== Arabidopsis thaliana Protein NETWORKED 4A (NET4A) ==

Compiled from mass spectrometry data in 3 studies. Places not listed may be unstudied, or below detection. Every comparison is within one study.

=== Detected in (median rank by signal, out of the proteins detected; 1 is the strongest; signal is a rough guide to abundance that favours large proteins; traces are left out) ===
  seedling	#3200 of 5800 (1 study)
  whole plant	#5800 of 10000 (1 study)

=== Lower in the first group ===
  10 mM KNO3 vs 1 mM KNO3, in Col-0 wild type — roots of 11-day-old Arabidopsis thaliana seedlings — 1.8x (n=4)